Title: Tm9sf5 (Transmembrane 9 superfamily member), Mus musculus

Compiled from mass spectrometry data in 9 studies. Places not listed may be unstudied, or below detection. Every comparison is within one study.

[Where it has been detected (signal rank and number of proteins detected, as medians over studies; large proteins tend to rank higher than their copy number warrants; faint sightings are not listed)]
  testis [rank 1600 of 6600 (4 studies, 580 to 2900)]
  full-grown oocytes [rank 2700 of 4200 (1 study)]
  mini-oocytes [rank 3400 of 6000 (1 study)]

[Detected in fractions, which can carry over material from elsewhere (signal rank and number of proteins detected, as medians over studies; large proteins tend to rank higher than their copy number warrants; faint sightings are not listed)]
  M1 myeloid leukemia cells, cell surface [rank 180 of 800 (1 study)]

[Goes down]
  female 1.8 XX mouse embryonic stem cells; XO vs XX wild type: quantified only in XX wild type (n=6)
  cell-surface proteins captured from mouse M1 myeloid leukemia cells; MARCH1 overexpression vs control vector: 1.6-fold (n=5)
  oocytes isolated from mouse ovaries; postnatal day 5 vs day 2: 4.2-fold (n=6)

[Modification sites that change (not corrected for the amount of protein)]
  S519 phosphorylation (A2AFI6): mouse Ba/F3 pro-B cells expressing JAK2; JAK2 V617F vs wild-type JAK2, both untreated: quantified only in WT untreated (n=4)